**cenpe (Centromere-associated protein E), Danio rerio**

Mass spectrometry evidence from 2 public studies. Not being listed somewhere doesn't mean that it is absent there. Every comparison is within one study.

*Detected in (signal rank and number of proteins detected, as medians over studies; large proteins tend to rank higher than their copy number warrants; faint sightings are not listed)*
  embryo [#380 of 3800 (1 study)]

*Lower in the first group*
  zebrafish PAC2 embryonic cell line cultured cells | day 28 (late stationary phase) vs day 4 (early exponential phase) | quantified only in day 4 (n=3)
  zebrafish PAC2 embryonic cell line cultured cells | day 18 (early stationary phase) vs day 7 (mid-exponential phase) | quantified only in day 7 (n=3)